**TGGT1_205440, CCT chaperonin gamma subunit in Toxoplasma gondii**

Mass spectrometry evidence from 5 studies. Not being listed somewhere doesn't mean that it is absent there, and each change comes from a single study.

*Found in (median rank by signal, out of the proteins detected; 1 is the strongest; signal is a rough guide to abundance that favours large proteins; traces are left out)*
- tachyzoites: no. 150 of 4400 (3 studies, 65 to 180)
- cultured cells: no. 170 of 2600 (1 study)

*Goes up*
- cultured human cells | Toxoplasma gondii infection vs uninfected | quantified only in infected (n=6)